# Serpinb6, Serine (Or cysteine) peptidase inhibitor, clade B, member 6a, Rattus norvegicus

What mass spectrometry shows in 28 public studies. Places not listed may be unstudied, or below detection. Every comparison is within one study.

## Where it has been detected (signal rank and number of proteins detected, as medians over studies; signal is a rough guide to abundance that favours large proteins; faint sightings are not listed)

cultured neuronal cells	rank 100 of 6300 (1 study)
neurointermediate lobe of pituitary	rank 210 of 7800 (1 study)
Sertoli cells	rank 300 of 4400 (1 study)
left atrium	rank 520 of 5600 (1 study)
right atrium	rank 540 of 5700 (1 study)
RCS cells	rank 450 of 3400 (1 study)
right ventricle	rank 670 of 5300 (1 study)
cardiomyocytes	rank 600 of 4200 (2 studies, 310 to 890)
ovary	rank 460 of 2400 (1 study)
nucleus accumbens	rank 720 of 4600 (1 study)
left ventricle	rank 800 of 5400 (1 study)
spermatids	rank 730 of 4200 (1 study)
spermatocytes	rank 820 of 4300 (1 study)
medial amygdala	rank 940 of 4500 (1 study)
cardiac fibroblasts	rank 770 of 2800 (1 study)
plantaris muscle	rank 540 of 1100 (1 study)
frontal cortex	rank 1400 of 6700 (1 study)
spinal dorsal horn	rank 830 of 1700 (1 study)
medial prefrontal cortex	rank 1400 of 4500 (1 study)
ependymal cells	rank 740 of 1100 (1 study)
R28 cells	rank 1700 of 4200 (1 study)
hippocampus	rank 1800 of 4400 (5 studies, 660 to 2300)
astrocytes	rank 1600 of 3700 (1 study)
liver	rank 2000 of 3700 (3 studies, 1700 to 2200)
neocortex	rank 2100 of 3300 (1 study)
INS-1 cells	rank 3200 of 5000 (1 study)

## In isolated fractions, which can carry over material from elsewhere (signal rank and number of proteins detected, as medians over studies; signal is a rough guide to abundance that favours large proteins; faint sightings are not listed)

cultured neuronal cells, culture medium	rank 140 of 2900 (1 study)
frontal cortex, synaptosomes	rank 1800 of 6700 (1 study)

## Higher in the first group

membrane-enriched fraction of rat L6 myoblast cell line differentiated into myotubes; 7-day myotubes vs undifferentiated myoblasts: 2.3-fold (n=3)
neonatal rat ventricular myocytes in culture; Tbx18 transduction vs GFP transduction: 1.7-fold (n=5)

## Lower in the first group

colonic epithelial cells isolated from male Wistar Munich rats; bile acid diet (1% w/w, 10 days) vs control diet: 1.3-fold (n=5)

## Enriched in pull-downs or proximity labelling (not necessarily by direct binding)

anti-AKAP2 immunoprecipitations from primary rat cardiac fibroblasts; AKAP2 immunoprecipitation vs control IgG: 3.6-fold (n=3)